# NCU00541, Uncharacterized protein, Neurospora crassa

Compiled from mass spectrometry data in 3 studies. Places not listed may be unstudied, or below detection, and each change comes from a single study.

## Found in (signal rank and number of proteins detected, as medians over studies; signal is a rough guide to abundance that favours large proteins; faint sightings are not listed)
cultured cells: rank 1000 of 3200 (2 studies, 760 to 1300)
mycelium: rank 1100 of 3600 (1 study)
conidia: rank 1500 of 3600 (1 study)